**I1LDR2 (Tubulin beta chain), Glycine max**

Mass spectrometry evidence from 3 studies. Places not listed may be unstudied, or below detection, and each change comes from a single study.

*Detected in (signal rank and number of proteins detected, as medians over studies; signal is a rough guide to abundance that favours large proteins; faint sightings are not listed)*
• seed | #230 of 3500 (1 study)
• alternative protein food | #370 of 4300 (1 study)
• leaf | #550 of 7200 (1 study)